## Haloferax volcanii rps15 (30S ribosomal protein S15)

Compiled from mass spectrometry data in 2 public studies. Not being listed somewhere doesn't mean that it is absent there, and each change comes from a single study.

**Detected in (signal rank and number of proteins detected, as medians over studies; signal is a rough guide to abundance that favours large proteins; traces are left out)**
* cultured cells [no. 160 of 2200 (1 study)]

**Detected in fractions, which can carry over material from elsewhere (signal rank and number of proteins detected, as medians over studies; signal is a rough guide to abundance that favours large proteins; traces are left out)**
* cultured cells, membranes [no. 64 of 2200 (1 study)]
* cultured cells, soluble fraction [no. 140 of 2200 (1 study)]